== General transcription factor IIIC subunit 3 (Gtf3c3), Rattus norvegicus ==

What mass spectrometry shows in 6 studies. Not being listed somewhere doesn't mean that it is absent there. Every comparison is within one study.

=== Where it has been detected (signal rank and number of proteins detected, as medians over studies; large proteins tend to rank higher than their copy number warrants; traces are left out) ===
heart primordium: #2100 of 7200 (1 study)
R28 cells: #1800 of 4200 (1 study)
primitive heart tube: #2400 of 7100 (1 study)
INS-1E cells: #3500 of 10000 (1 study)
INS-1 cells: #2700 of 4600 (1 study)
neurointermediate lobe of pituitary: #4900 of 7400 (2 studies, 4600 to 5100)

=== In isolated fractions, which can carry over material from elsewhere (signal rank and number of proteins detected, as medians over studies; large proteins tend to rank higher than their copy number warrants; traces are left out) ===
INS-1E cells, nucleus: #1500 of 9300 (1 study)
INS-1E cells, membranes: #1900 of 9300 (1 study)

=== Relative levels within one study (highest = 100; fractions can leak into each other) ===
fractions of INS-1E cells: nucleus 100, membranes 55, whole 26, cytoplasm 6

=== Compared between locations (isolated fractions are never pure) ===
cytoplasm vs total lysate, in Rattus norvegicus INS-1E cells: 6-fold lower (n=3)
membrane fraction vs total lysate, in Rattus norvegicus INS-1E cells: 1.8-fold higher (n=3)
nucleus vs total lysate, in Rattus norvegicus INS-1E cells: 3.7-fold higher (n=3)